Nuclear pore-enriched fraction of human DLD-1 cells carrying auxin-degradable RCC1 (1 to 461 of 2769)

RCC1 is the chromatin-bound exchange factor that loads GTP onto Ran inside the nucleus, which sustains the Ran gradient needed for nuclear transport. In these DLD-1 colorectal cancer cells the endogenous RCC1 carries an auxin-inducible degron, and these cells were not given auxin. The fraction was obtained by detergent extraction followed by Empigen elution, which enriches nuclear pore complexes together with the lamina.

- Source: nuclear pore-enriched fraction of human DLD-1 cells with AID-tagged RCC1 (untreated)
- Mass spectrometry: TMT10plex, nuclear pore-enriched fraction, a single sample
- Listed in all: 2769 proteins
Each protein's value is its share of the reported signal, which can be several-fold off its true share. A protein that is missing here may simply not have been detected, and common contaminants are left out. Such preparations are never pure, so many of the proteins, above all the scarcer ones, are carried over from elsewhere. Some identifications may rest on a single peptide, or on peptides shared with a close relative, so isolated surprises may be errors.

1. PLEC (Plectin); 4.5%
2. LMNA (Prelamin-A/C); 4%
3. DSP (Desmoplakin); 1.9%
4. AHNAK (Neuroblast differentiation-associated protein AHNAK); 1.8%
5. SFPQ (Splicing factor, proline- and glutamine-rich); 1.4%
6. PARP1 (Poly [ADP-ribose] polymerase 1); 1.4%
7. GAPDH (Glyceraldehyde-3-phosphate dehydrogenase); 1.1%
8. LMNB1 (Lamin-B1); 1.1%
9. NONO (Non-POU domain-containing octamer-binding protein); 1.1%
10. HNRNPL (Heterogeneous nuclear ribonucleoprotein L); 1%
11. SPTAN1 (Spectrin alpha chain, non-erythrocytic 1); 0.98%
12. SPTBN1 (Spectrin beta chain, non-erythrocytic 1); 0.9%
13. HNRNPA1 (Heterogeneous nuclear ribonucleoprotein A1); 0.87%
14. LMNB2 (Lamin-B2); 0.82%
15. FUS (RNA-binding protein FUS); 0.71%
16. HNRNPA2B1 (Heterogeneous nuclear ribonucleoproteins A2/B1); 0.7%
17. TPR (Nucleoprotein TPR); 0.7%
18. PPL (Periplakin); 0.67%
19. HNRNPU (Heterogeneous nuclear ribonucleoprotein U); 0.66%
20. HNRNPC (Heterogeneous nuclear ribonucleoproteins C1/C2); 0.65%
21. CORO1C (Coronin-1C); 0.6%
22. FLNA (Filamin-A); 0.47%
23. HNRNPA3 (Heterogeneous nuclear ribonucleoprotein A3); 0.45%
24. SMCHD1 (Structural maintenance of chromosomes flexible hinge domain-containing protein 1); 0.44%
25. LIMA1 (LIM domain and actin-binding protein 1); 0.44%
26. EEF1A1 (Elongation factor 1-alpha 1); 0.43%
27. HMGB1 (High mobility group protein B1); 0.42%
28. NOP56 (Nucleolar protein 56); 0.41%
29. RANBP2 (E3 SUMO-protein ligase RanBP2); 0.41%
30. SEPTIN9 (Septin-9); 0.4%
31. TOP2A (DNA topoisomerase 2-alpha); 0.39%
32. PRPF8 (Pre-mRNA-processing-splicing factor 8); 0.39%
33. MYH9 (Myosin-9); 0.38%
34. DDX5 (Probable ATP-dependent RNA helicase DDX5); 0.37%
35. CTTN (Src substrate cortactin); 0.36%
36. SMC1A (Structural maintenance of chromosomes protein 1A); 0.35%
37. DEK (Protein DEK); 0.35%
38. SYNCRIP (Heterogeneous nuclear ribonucleoprotein Q); 0.34%
39. MKI67 (Proliferation marker protein Ki-67); 0.33%
40. RBM14 (RNA-binding protein 14); 0.33%
41. RBMX (RNA-binding motif protein, X chromosome); 0.32%
42. DSG2 (Desmoglein-2); 0.32%
43. MYO1B (Unconventional myosin-Ib); 0.32%
44. DDX17 (Probable ATP-dependent RNA helicase DDX17); 0.32%
45. SMC3 (Structural maintenance of chromosomes protein 3); 0.32%
46. PPIB (Peptidyl-prolyl cis-trans isomerase B); 0.31%
47. TJP1 (Tight junction protein 1); 0.31%
48. HMGB2 (High mobility group protein B2); 0.31%
49. MCM3 (DNA replication licensing factor MCM3); 0.31%
50. RCC2 (Protein RCC2); 0.3%
51. SNRNP200 (U5 small nuclear ribonucleoprotein 200 kDa helicase); 0.3%
52. CHD4 (Chromodomain-helicase-DNA-binding protein 4); 0.3%
53. PKP2 (Plakophilin-2); 0.3%
54. CORO1A (Coronin-1A); 0.29%
55. FLNB (Filamin-B); 0.29%
56. CGN (Cingulin); 0.29%
57. LMO7 (LIM domain only protein 7); 0.28%
58. MYO1C (Unconventional myosin-Ic); 0.27%
59. HNRNPR (Heterogeneous nuclear ribonucleoprotein R); 0.27%
60. EZR (Ezrin); 0.27%
61. NOLC1 (Nucleolar and coiled-body phosphoprotein 1); 0.26%
62. HNRNPA0 (Heterogeneous nuclear ribonucleoprotein A0); 0.26%
63. ALDOA (Fructose-bisphosphate aldolase A); 0.26%
64. DDX21 (Nucleolar RNA helicase 2); 0.25%
65. ILF3 (Interleukin enhancer-binding factor 3); 0.24%
66. PSIP1 (PC4 and SFRS1-interacting protein); 0.23%
67. SEPTIN7 (Septin-7); 0.23%
68. PSPC1 (Paraspeckle component 1); 0.23%
69. HCFC1 (Host cell factor 1); 0.23%
70. NPM1 (Nucleophosmin); 0.22%
71. DYNC1H1 (Cytoplasmic dynein 1 heavy chain 1); 0.22%
72. MACF1 (Microtubule-actin cross-linking factor 1, isoforms 1/2/3/4/5); 0.22%
73. NUP153 (Nuclear pore complex protein Nup153); 0.22%
74. JUP (Junction plakoglobin); 0.21%
75. MCM5 (DNA replication licensing factor MCM5); 0.21%
76. ACIN1 (Apoptotic chromatin condensation inducer in the nucleus); 0.21%
77. THOC2 (THO complex subunit 2); 0.21%
78. PTBP1 (Polypyrimidine tract-binding protein 1); 0.21%
79. SUPT16H (FACT complex subunit SPT16); 0.21%
80. SNRNP70 (U1 small nuclear ribonucleoprotein 70 kDa); 0.21%
81. TCOF1 (Treacle protein); 0.2%
82. MCM2 (DNA replication licensing factor MCM2); 0.2%
83. KHDRBS1 (KH domain-containing, RNA-binding, signal transduction-associated protein 1); 0.2%
84. CORO1B (Coronin-1B); 0.2%
85. MCM6 (DNA replication licensing factor MCM6); 0.2%
86. HSPA8 (Heat shock cognate 71 kDa protein); 0.2%
87. CAPZB (F-actin-capping protein subunit beta); 0.2%
88. DNMT1 (DNA (cytosine-5)-methyltransferase 1); 0.19%
89. FBL (rRNA 2'-O-methyltransferase fibrillarin); 0.19%
90. HNRNPK (Heterogeneous nuclear ribonucleoprotein K); 0.19%
91. MYO1D (Unconventional myosin-Id); 0.19%
92. TOP1 (DNA topoisomerase 1); 0.19%
93. PDCD11 (Protein RRP5 homolog); 0.19%
94. KTN1 (Kinectin); 0.19%
95. NCL (Nucleolin); 0.19%
96. NUMA1 (Nuclear mitotic apparatus protein 1); 0.18%
97. MCM7 (DNA replication licensing factor MCM7); 0.18%
98. MCM4 (DNA replication licensing factor MCM4); 0.18%
99. TOP2B (DNA topoisomerase 2-beta); 0.17%
100. MAP4 (Microtubule-associated protein 4); 0.17%
101. CLTC (Clathrin heavy chain 1); 0.17%
102. PRPF40A (Pre-mRNA-processing factor 40 homolog A); 0.17%
103. MYH10 (Myosin-10); 0.17%
104. ARID1A (AT-rich interactive domain-containing protein 1A); 0.17%
105. TJP2 (Tight junction protein 2); 0.17%
106. EWSR1 (RNA-binding protein EWS); 0.16%
107. SMARCA5 (SWI/SNF-related matrix-associated actin-dependent regulator of chromatin subfamily A member 5); 0.16%
108. PRKDC (DNA-dependent protein kinase catalytic subunit); 0.16%
109. UACA (Uveal autoantigen with coiled-coil domains and ankyrin repeats); 0.16%
110. DHX9 (ATP-dependent RNA helicase A); 0.16%
111. DHX15 (ATP-dependent RNA helicase DHX15); 0.16%
112. EPRS1 (Bifunctional glutamate/proline--tRNA ligase); 0.15%
113. SAFB (Scaffold attachment factor B1); 0.15%
114. RRBP1 (Ribosome-binding protein 1); 0.15%
115. TCERG1 (Transcription elongation regulator 1); 0.15%
116. NOP58 (Nucleolar protein 58); 0.15%
117. HSPA5 (Endoplasmic reticulum chaperone BiP); 0.15%
118. ACTR2 (Actin-related protein 2); 0.15%
119. RAE1 (mRNA export factor RAE1); 0.15%
120. LIG3 (DNA ligase 3); 0.15%
121. NUP210 (Nuclear pore membrane glycoprotein 210); 0.15%
122. ALDH18A1 (Delta-1-pyrroline-5-carboxylate synthase); 0.15%
123. TUBB (Tubulin beta chain); 0.15%
124. RALY (RNA-binding protein Raly); 0.15%
125. NUP93 (Nuclear pore complex protein Nup93); 0.15%
126. SSRP1 (FACT complex subunit SSRP1); 0.14%
127. MISP (Mitotic interactor and substrate of PLK1); 0.14%
128. BAIAP2L1 (BAR/IMD domain-containing adapter protein 2-like 1); 0.14%
129. SUB1 (Activated RNA polymerase II transcriptional coactivator p15); 0.14%
130. NUP214 (Nuclear pore complex protein Nup214); 0.14%
131. UBTF (Nucleolar transcription factor 1); 0.14%
132. PDS5B (Sister chromatid cohesion protein PDS5 homolog B); 0.14%
133. PRPF19 (Pre-mRNA-processing factor 19); 0.14%
134. SF3B3 (Splicing factor 3B subunit 3); 0.14%
135. RECQL (ATP-dependent DNA helicase Q1); 0.14%
136. NUP205 (Nuclear pore complex protein Nup205); 0.14%
137. SF3B1 (Splicing factor 3B subunit 1); 0.14%
138. RBM25 (RNA-binding protein 25); 0.14%
139. ARPC1B (Actin-related protein 2/3 complex subunit 1B); 0.14%
140. EFTUD2 (116 kDa U5 small nuclear ribonucleoprotein component); 0.13%
141. SMARCC2 (SWI/SNF complex subunit SMARCC2); 0.13%
142. NUP133 (Nuclear pore complex protein Nup133); 0.13%
143. PRDX1 (Peroxiredoxin-1); 0.13%
144. SMARCC1 (SWI/SNF complex subunit SMARCC1); 0.13%
145. THRAP3 (Thyroid hormone receptor-associated protein 3); 0.13%
146. SVIL (Supervillin); 0.13%
147. RUVBL1 (RuvB-like 1); 0.13%
148. HSD17B4 (Peroxisomal multifunctional enzyme type 2); 0.13%
149. ANXA2 (Annexin A2); 0.13%
150. NT5E (5'-nucleotidase); 0.13%
151. HNRNPAB (Heterogeneous nuclear ribonucleoprotein A/B); 0.13%
152. RAD50 (DNA repair protein RAD50); 0.12%
153. WDR3 (WD repeat-containing protein 3); 0.12%
154. NUP98 (Nuclear pore complex protein Nup98-Nup96); 0.12%
155. SUPT6H (Transcription elongation factor SPT6); 0.12%
156. BAIAP2 (BAR/IMD domain-containing adapter protein 2); 0.12%
157. ABCF1 (ATP-binding cassette sub-family F member 1); 0.12%
158. CD2AP (CD2-associated protein); 0.12%
159. ZNF638 (Zinc finger protein 638); 0.12%
160. CKAP4 (Cytoskeleton-associated protein 4); 0.11%
161. SEPTIN2 (Septin-2); 0.11%
162. MTHFD1 (C-1-tetrahydrofolate synthase, cytoplasmic); 0.11%
163. BAZ1A (Bromodomain adjacent to zinc finger domain protein 1A); 0.11%
164. AKAP9 (A-kinase anchor protein 9); 0.11%
165. ACTR3 (Actin-related protein 3); 0.11%
166. AFDN (Afadin); 0.11%
167. FKBP3 (Peptidyl-prolyl cis-trans isomerase FKBP3); 0.11%
168. ADD1 (Alpha-adducin); 0.11%
169. MPRIP (Myosin phosphatase Rho-interacting protein); 0.11%
170. PNN (Pinin); 0.11%
171. RIF1 (Telomere-associated protein RIF1); 0.11%
172. DDX23 (Probable ATP-dependent RNA helicase DDX23); 0.11%
173. MDH2 (Malate dehydrogenase, mitochondrial); 0.11%
174. CRYBG1 (Beta/gamma crystallin domain-containing protein 1); 0.11%
175. RBBP6 (E3 ubiquitin-protein ligase RBBP6); 0.11%
176. DDB1 (DNA damage-binding protein 1); 0.11%
177. PBRM1 (Protein polybromo-1); 0.11%
178. WDR36 (WD repeat-containing protein 36); 0.11%
179. DDX46 (Probable ATP-dependent RNA helicase DDX46); 0.1%
180. SF3B2 (Splicing factor 3B subunit 2); 0.1%
181. CD55 (Complement decay-accelerating factor); 0.1%
182. CLIP1 (CAP-Gly domain-containing linker protein 1); 0.1%
183. CENPF (Centromere protein F); 0.1%
184. SRSF3 (Serine/arginine-rich splicing factor 3); 0.1%
185. NUP155 (Nuclear pore complex protein Nup155); 0.1%
186. TAF15 (TATA-binding protein-associated factor 2N); 0.1%
187. HEATR1 (HEAT repeat-containing protein 1); 0.1%
188. YLPM1 (YLP motif-containing protein 1); 0.1%
189. NUP160 (Nuclear pore complex protein Nup160); 0.1%
190. TBL3 (Transducin beta-like protein 3); 0.1%
191. CRYZ (Quinone oxidoreductase); 0.1%
192. POLR1A (DNA-directed RNA polymerase I subunit RPA1); 0.1%
193. SIPA1L1 (Signal-induced proliferation-associated 1-like protein 1); 0.1%
194. DDX3X (ATP-dependent RNA helicase DDX3X); 0.1%
195. NUP188 (Nucleoporin NUP188); 0.1%
196. SMARCA4 (SWI/SNF-related matrix-associated actin-dependent regulator of chromatin subfamily A member 4); 0.1%
197. ADNP (Activity-dependent neuroprotector homeobox protein); 0.099%
198. BUB3 (Mitotic checkpoint protein BUB3); 0.099%
199. SEPTIN11 (Septin-11); 0.098%
200. LUZP1 (Leucine zipper protein 1); 0.098%
201. NAT10 (RNA cytidine acetyltransferase); 0.098%
202. NOP2 (28S rRNA (cytosine(4447)-C(5))-methyltransferase); 0.098%
203. CTNND1 (Catenin delta-1); 0.098%
204. HNRNPD (Heterogeneous nuclear ribonucleoprotein D0); 0.098%
205. CDC42BPB (Serine/threonine-protein kinase MRCK beta); 0.097%
206. ACTL6A (Actin-like protein 6A); 0.097%
207. CHAMP1 (Chromosome alignment-maintaining phosphoprotein 1); 0.097%
208. SRRM1 (Serine/arginine repetitive matrix protein 1); 0.097%
209. PWP2 (Periodic tryptophan protein 2 homolog); 0.097%
210. KIAA1217 (Sickle tail protein homolog); 0.096%
211. THOC1 (THO complex subunit 1); 0.096%
212. CBX5 (Chromobox protein homolog 5); 0.094%
213. ADD3 (Gamma-adducin); 0.093%
214. TP53BP1 (TP53-binding protein 1); 0.092%
215. CPSF1 (Cleavage and polyadenylation specificity factor subunit 1); 0.092%
216. CDH1 (Cadherin-1); 0.092%
217. GPRC5A (Retinoic acid-induced protein 3); 0.09%
218. SRRM2 (Serine/arginine repetitive matrix protein 2); 0.09%
219. SMC5 (Structural maintenance of chromosomes protein 5); 0.09%
220. EIF2A (Eukaryotic translation initiation factor 2A); 0.089%
221. ZMYND8 (MYND-type zinc finger-containing chromatin reader ZMYND8); 0.089%
222. ILF2 (Interleukin enhancer-binding factor 2); 0.089%
223. TASOR (Protein TASOR); 0.088%
224. CDCP1 (CUB domain-containing protein 1); 0.088%
225. GTF3C1 (General transcription factor 3C polypeptide 1); 0.088%
226. RPS27A (Ubiquitin-ribosomal protein eS31 fusion protein); 0.088%
227. MTA2 (Metastasis-associated protein MTA2); 0.087%
228. DNM2 (Dynamin-2); 0.087%
229. ZMYM2 (Zinc finger MYM-type protein 2); 0.087%
230. SMC6 (Structural maintenance of chromosomes protein 6); 0.087%
231. RRP9 (U3 small nucleolar RNA-interacting protein 2); 0.086%
232. ARPC2 (Actin-related protein 2/3 complex subunit 2); 0.086%
233. NUP54 (Nucleoporin p54); 0.085%
234. NUP88 (Nuclear pore complex protein Nup88); 0.085%
235. PUF60 (Poly(U)-binding-splicing factor PUF60); 0.084%
236. KDM1A (Lysine-specific histone demethylase 1A); 0.084%
237. KIF2A (Kinesin-like protein KIF2A); 0.083%
238. ARPC1A (Actin-related protein 2/3 complex subunit 1A); 0.081%
239. SAFB2 (Scaffold attachment factor B2); 0.08%
240. VRK1 (Serine/threonine-protein kinase VRK1); 0.08%
241. POF1B (Protein POF1B); 0.08%
242. PHLDB2 (Pleckstrin homology-like domain family B member 2); 0.08%
243. PKM (Pyruvate kinase PKM); 0.08%
244. IARS1 (Isoleucine--tRNA ligase, cytoplasmic); 0.08%
245. POGZ (Pogo transposable element with ZNF domain); 0.08%
246. MYO18A (Unconventional myosin-XVIIIa); 0.08%
247. YARS1 (Tyrosine--tRNA ligase, cytoplasmic); 0.079%
248. PA2G4 (Proliferation-associated protein 2G4); 0.079%
249. RBM15 (RNA-binding protein 15); 0.079%
250. LAD1 (Ladinin-1); 0.079%
251. CTNNA1 (Catenin alpha-1); 0.079%
252. SART1 (U4/U6.U5 tri-snRNP-associated protein 1); 0.078%
253. EPCAM (Epithelial cell adhesion molecule); 0.078%
254. MTREX (Exosome RNA helicase MTR4); 0.078%
255. CLIP2 (CAP-Gly domain-containing linker protein 2); 0.078%
256. CEBPZ (CCAAT/enhancer-binding protein zeta); 0.077%
257. RFC1 (Replication factor C subunit 1); 0.077%
258. THOC5 (THO complex subunit 5); 0.076%
259. LGALS3 (Galectin-3); 0.076%
260. EPB41L2 (Band 4.1-like protein 2); 0.075%
261. TGFBI (Transforming growth factor-beta-induced protein ig-h3); 0.075%
262. CAPZA1 (F-actin-capping protein subunit alpha-1); 0.075%
263. MED12 (Mediator of RNA polymerase II transcription subunit 12); 0.075%
264. TRIM28 (Transcription intermediary factor 1-beta); 0.075%
265. DIDO1 (Death-inducer obliterator 1); 0.075%
266. KIF2C (Kinesin-like protein KIF2C); 0.074%
267. CDC5L (Cell division cycle 5-like protein); 0.074%
268. TNKS1BP1 (182 kDa tankyrase-1-binding protein); 0.073%
269. EPB41 (Protein 4.1); 0.073%
270. BCLAF1 (Bcl-2-associated transcription factor 1); 0.073%
271. CDC42BPA (Serine/threonine-protein kinase MRCK alpha); 0.073%
272. NIPBL (Nipped-B-like protein); 0.073%
273. TUBA4A (Tubulin alpha-4A chain); 0.072%
274. OCLN (Occludin); 0.072%
275. UHRF1 (E3 ubiquitin-protein ligase UHRF1); 0.072%
276. IK (Protein Red); 0.072%
277. PRPF6 (Pre-mRNA-processing factor 6); 0.072%
278. SNW1 (SNW domain-containing protein 1); 0.072%
279. TRRAP (Transformation/transcription domain-associated protein); 0.072%
280. CSRP1 (Cysteine and glycine-rich protein 1); 0.071%
281. NUP107 (Nuclear pore complex protein Nup107); 0.071%
282. SRBD1 (S1 RNA-binding domain-containing protein 1); 0.071%
283. RUVBL2 (RuvB-like 2); 0.07%
284. KIF4A (Chromosome-associated kinesin KIF4A); 0.07%
285. PCNT (Pericentrin); 0.07%
286. SMARCE1 (SWI/SNF-related matrix-associated actin-dependent regulator of chromatin subfamily E member 1); 0.07%
287. EIF2S3 (Eukaryotic translation initiation factor 2 subunit 3); 0.07%
288. TPX2 (Targeting protein for Xklp2); 0.069%
289. MYH14 (Myosin-14); 0.069%
290. SON (Protein SON); 0.069%
291. ZFR (Zinc finger RNA-binding protein); 0.069%
292. DOCK9 (Dedicator of cytokinesis protein 9); 0.069%
293. ADAR (Double-stranded RNA-specific adenosine deaminase); 0.069%
294. WDR43 (WD repeat-containing protein 43); 0.069%
295. GLUD1 (Glutamate dehydrogenase 1, mitochondrial); 0.068%
296. RANGAP1 (Ran GTPase-activating protein 1); 0.068%
297. RPL4 (Large ribosomal subunit protein uL4); 0.068%
298. THOC3 (THO complex subunit 3); 0.067%
299. CNN3 (Calponin-3); 0.067%
300. ERC1 (ELKS/Rab6-interacting/CAST family member 1); 0.067%
301. PHF3 (PHD finger protein 3); 0.067%
302. APEX1 (DNA repair nuclease/redox regulator APEX1); 0.066%
303. AP2B1 (AP-2 complex subunit beta); 0.066%
304. EVPL (Envoplakin); 0.066%
305. WDR33 (pre-mRNA 3' end processing protein WDR33); 0.066%
306. AP2M1 (AP-2 complex subunit mu); 0.066%
307. EIF5B (Eukaryotic translation initiation factor 5B); 0.065%
308. USP39 (Ubiquitin carboxyl-terminal hydrolase 39); 0.065%
309. SIN3A (Paired amphipathic helix protein Sin3a); 0.065%
310. EEF2 (Elongation factor 2); 0.065%
311. LGALS8 (Galectin-8); 0.065%
312. ACTN4 (Alpha-actinin-4); 0.065%
313. FAT1 (Protocadherin Fat 1); 0.064%
314. EML4 (Echinoderm microtubule-associated protein-like 4); 0.064%
315. BRD2 (Bromodomain-containing protein 2); 0.064%
316. XRCC1 (DNA repair protein XRCC1); 0.064%
317. LLGL2 (LLGL scribble cell polarity complex component 2); 0.064%
318. PCNA (Proliferating cell nuclear antigen); 0.064%
319. PPP1R10 (Serine/threonine-protein phosphatase 1 regulatory subunit 10); 0.064%
320. DLG1 (Disks large homolog 1); 0.063%
321. EPS8 (Epidermal growth factor receptor kinase substrate 8); 0.063%
322. SUPT5H (Transcription elongation factor SPT5); 0.063%
323. NUP50 (Nuclear pore complex protein Nup50); 0.062%
324. HMGB3 (High mobility group protein B3); 0.062%
325. PKP3 (Plakophilin-3); 0.062%
326. DKC1 (H/ACA ribonucleoprotein complex subunit DKC1); 0.061%
327. VILL (Villin-like protein); 0.061%
328. DDX1 (ATP-dependent RNA helicase DDX1); 0.061%
329. NXF1 (Nuclear RNA export factor 1); 0.061%
330. RAI14 (Ankycorbin); 0.06%
331. MED1 (Mediator of RNA polymerase II transcription subunit 1); 0.06%
332. EP400 (E1A-binding protein p400); 0.059%
333. WDR82 (WD repeat-containing protein 82); 0.059%
334. WDR5 (WD repeat-containing protein 5); 0.059%
335. UTP4 (U3 small nucleolar RNA-associated protein 4 homolog); 0.059%
336. GRHL2 (Grainyhead-like protein 2 homolog); 0.058%
337. SF3A1 (Splicing factor 3A subunit 1); 0.058%
338. GTF3C4 (General transcription factor 3C polypeptide 4); 0.057%
339. PLCB3 (1-phosphatidylinositol 4,5-bisphosphate phosphodiesterase beta-3); 0.057%
340. RACK1 (Small ribosomal subunit protein RACK1); 0.057%
341. RARS1 (Arginine--tRNA ligase, cytoplasmic); 0.057%
342. ZC3H11A (Zinc finger CCCH domain-containing protein 11A); 0.057%
343. RAD21 (Double-strand-break repair protein rad21 homolog); 0.057%
344. CMAS (N-acylneuraminate cytidylyltransferase); 0.056%
345. NOL8 (Nucleolar protein 8); 0.056%
346. MPHOSPH10 (U3 small nucleolar ribonucleoprotein protein MPP10); 0.056%
347. FARSB (Phenylalanine--tRNA ligase beta subunit); 0.056%
348. EIF2S2 (Eukaryotic translation initiation factor 2 subunit 2); 0.056%
349. RPS2 (Small ribosomal subunit protein uS5); 0.056%
350. XRCC5 (X-ray repair cross-complementing protein 5); 0.056%
351. AP2A2 (AP-2 complex subunit alpha-2); 0.056%
352. SMARCA2 (SWI/SNF-related matrix-associated actin-dependent regulator of chromatin subfamily A member 2); 0.056%
353. SNRNP40 (U5 small nuclear ribonucleoprotein 40 kDa protein); 0.056%
354. HDAC1 (Histone deacetylase 1); 0.056%
355. FLOT1 (Flotillin-1); 0.056%
356. HNRNPLL (Heterogeneous nuclear ribonucleoprotein L-like); 0.055%
357. RBM28 (RNA-binding protein 28); 0.055%
358. SEH1L (Nucleoporin SEH1); 0.055%
359. HNRNPM (Heterogeneous nuclear ribonucleoprotein M); 0.055%
360. PRPF4 (U4/U6 small nuclear ribonucleoprotein Prp4); 0.055%
361. EXOSC10 (Exosome complex component 10); 0.055%
362. UTP15 (U3 small nucleolar RNA-associated protein 15 homolog); 0.055%
363. FLOT2 (Flotillin-2); 0.055%
364. NUP62 (Nuclear pore glycoprotein p62); 0.054%
365. RBM39 (RNA-binding protein 39); 0.054%
366. MRE11 (Double-strand break repair protein MRE11); 0.054%
367. LYAR (Cell growth-regulating nucleolar protein); 0.054%
368. NOL11 (Nucleolar protein 11); 0.054%
369. PATJ (InaD-like protein); 0.054%
370. PPP1R12A (Protein phosphatase 1 regulatory subunit 12A); 0.053%
371. SRSF11 (Serine/arginine-rich splicing factor 11); 0.053%
372. PCF11 (Pre-mRNA cleavage complex 2 protein Pcf11); 0.053%
373. TRIM25 (E3 ubiquitin/ISG15 ligase TRIM25); 0.053%
374. CIT (Citron Rho-interacting kinase); 0.052%
375. TJP3 (Tight junction protein ZO-3); 0.052%
376. STAG2 (Cohesin subunit SA-2); 0.052%
377. SND1 (Staphylococcal nuclease domain-containing protein 1); 0.052%
378. PTPN13 (Tyrosine-protein phosphatase non-receptor type 13); 0.052%
379. EED (Polycomb protein EED); 0.051%
380. TMPO (c("Lamina-associated polypeptide 2, isoforms beta/gamma); 0.051%
381. SH3KBP1 (SH3 domain-containing kinase-binding protein 1); 0.051%
382. RNF40 (E3 ubiquitin-protein ligase BRE1B); 0.051%
383. QARS1 (Glutamine--tRNA ligase); 0.051%
384. RPL3 (Large ribosomal subunit protein uL3); 0.051%
385. RPS3A (Small ribosomal subunit protein eS1); 0.051%
386. ARHGAP5 (Rho GTPase-activating protein 5); 0.05%
387. BPTF (Nucleosome-remodeling factor subunit BPTF); 0.05%
388. F11R (Junctional adhesion molecule A); 0.05%
389. XRCC6 (X-ray repair cross-complementing protein 6); 0.05%
390. TRIOBP (TRIO and F-actin-binding protein); 0.05%
391. CTR9 (RNA polymerase-associated protein CTR9 homolog); 0.05%
392. PPHLN1 (Periphilin-1); 0.05%
393. SMU1 (WD40 repeat-containing protein SMU1); 0.05%
394. SERBP1 (SERPINE1 mRNA-binding protein 1); 0.05%
395. AATF (Protein AATF); 0.05%
396. NUP58 (Nucleoporin p58/p45); 0.05%
397. PNKP (Bifunctional polynucleotide phosphatase/kinase); 0.05%
398. PPIG (Peptidyl-prolyl cis-trans isomerase G); 0.049%
399. BRD4 (Bromodomain-containing protein 4); 0.049%
400. SAP18 (Histone deacetylase complex subunit SAP18); 0.049%
401. DARS1 (Aspartate--tRNA ligase, cytoplasmic); 0.048%
402. RPN1 (Dolichyl-diphosphooligosaccharide--protein glycosyltransferase subunit 1); 0.048%
403. RBM26 (RNA-binding protein 26); 0.048%
404. WDR75 (WD repeat-containing protein 75); 0.048%
405. PLRG1 (Pleiotropic regulator 1); 0.048%
406. NHS (Actin remodeling regulator NHS); 0.048%
407. CTNNB1 (Catenin beta-1); 0.048%
408. NOL10 (Nucleolar protein 10); 0.048%
409. LSR (Lipolysis-stimulated lipoprotein receptor); 0.048%
410. ACTB (Actin, cytoplasmic 1); 0.048%
411. WDR1 (WD repeat-containing protein 1); 0.048%
412. DBNL (Drebrin-like protein); 0.048%
413. KIF23 (Kinesin-like protein KIF23); 0.048%
414. CHD2 (Chromodomain-helicase-DNA-binding protein 2); 0.048%
415. API5 (Apoptosis inhibitor 5); 0.047%
416. BMS1 (Ribosome biogenesis protein BMS1 homolog); 0.047%
417. GATAD2A (Transcriptional repressor p66-alpha); 0.047%
418. SLTM (SAFB-like transcription modulator); 0.047%
419. RNF20 (E3 ubiquitin-protein ligase BRE1A); 0.047%
420. RTCB (RNA-splicing ligase RtcB homolog); 0.047%
421. MED14 (Mediator of RNA polymerase II transcription subunit 14); 0.047%
422. NUP37 (Nucleoporin Nup37); 0.046%
423. CHD8 (Chromodomain-helicase-DNA-binding protein 8); 0.046%
424. DDX18 (ATP-dependent RNA helicase DDX18); 0.046%
425. RDX (Radixin); 0.046%
426. PHF6 (PHD finger protein 6); 0.046%
427. POLR1B (DNA-directed RNA polymerase I subunit RPA2); 0.046%
428. CSTF1 (Cleavage stimulation factor subunit 1); 0.046%
429. GTF2I (General transcription factor II-I); 0.045%
430. AKAP2 (A-kinase anchor protein 2); 0.045%
431. IWS1 (Protein IWS1 homolog); 0.045%
432. ATRX (Transcriptional regulator ATRX); 0.045%
433. GDF15 (Growth/differentiation factor 15); 0.045%
434. RNPS1 (RNA-binding protein with serine-rich domain 1); 0.045%
435. AP2A1 (AP-2 complex subunit alpha-1); 0.045%
436. BOD1L1 (Biorientation of chromosomes in cell division protein 1-like 1); 0.045%
437. FEN1 (Flap endonuclease 1); 0.045%
438. SPEN (Msx2-interacting protein); 0.044%
439. RCC1 (Regulator of chromosome condensation); 0.044%
440. VASP (Vasodilator-stimulated phosphoprotein); 0.044%
441. CSTF3 (Cleavage stimulation factor subunit 3); 0.043%
442. ATAD2 (ATPase family AAA domain-containing protein 2); 0.043%
443. PLEKHA7 (Pleckstrin homology domain-containing family A member 7); 0.043%
444. ERCC3 (General transcription and DNA repair factor IIH helicase/translocase subunit XPB); 0.043%
445. PLEKHA5 (Pleckstrin homology domain-containing family A member 5); 0.043%
446. CPSF7 (Cleavage and polyadenylation specificity factor subunit 7); 0.043%
447. DOCK6 (Dedicator of cytokinesis protein 6); 0.043%
448. GTF3C2 (General transcription factor 3C polypeptide 2); 0.043%
449. ZNF185 (Zinc finger protein 185); 0.043%
450. HSP90B1 (Endoplasmin); 0.043%
451. PRP4K (Serine/threonine-protein kinase PRP4 homolog); 0.043%
452. NCOA5 (Nuclear receptor coactivator 5); 0.043%
453. ANK3 (Ankyrin-3); 0.042%
454. BAZ1B (Tyrosine-protein kinase BAZ1B); 0.042%
455. HSPA9 (Stress-70 protein, mitochondrial); 0.042%
456. XRN2 (5'-3' exoribonuclease 2); 0.042%
457. PDS5A (Sister chromatid cohesion protein PDS5 homolog A); 0.042%
458. UTP14A (U3 small nucleolar RNA-associated protein 14 homolog A); 0.042%
459. UBAP2L (Ubiquitin-associated protein 2-like); 0.042%
460. ARID2 (AT-rich interactive domain-containing protein 2); 0.042%
461. MYL6 (Myosin light polypeptide 6); 0.042%

Plectin, lamin A/C, desmoplakin and AHNAK lead the list, consistent with a crude envelope and cytoskeleton preparation from an epithelial line. Junction proteins such as desmoglein-2 and ZO-1 (TJP1) are also present. TPR and RANBP2 are the prominent nucleoporins.